**Proteins co-purifying with Myc-tagged DTX1 from human HEK293 cells**

Myc-tagged full-length DTX1 was overexpressed in human embryonic kidney HEK293 cells and captured on anti-Myc beads, and the bound proteins were compared with pull-downs from cells carrying an empty vector. DTX1 belongs to the Deltex family of RING-type E3 ubiquitin ligases, which share a C-terminal domain now proposed to bind ADP-ribose on modified proteins.

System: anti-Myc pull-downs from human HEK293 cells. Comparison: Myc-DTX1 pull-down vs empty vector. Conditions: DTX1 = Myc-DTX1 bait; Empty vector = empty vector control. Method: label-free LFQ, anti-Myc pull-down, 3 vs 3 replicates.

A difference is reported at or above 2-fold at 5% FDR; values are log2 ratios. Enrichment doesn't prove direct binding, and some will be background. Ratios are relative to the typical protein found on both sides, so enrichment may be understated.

Of 661 proteins tested, 1 was enriched.

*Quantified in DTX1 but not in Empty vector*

| symbol | protein name | replicates detected |
| --- | --- | --- |
| DTX1 | E3 ubiquitin-protein ligase DTX1 | 3/3 |

The tagged bait is the only protein clearly enriched over the empty-vector control. Under these unstressed conditions, no stable DTX1 partners stood out.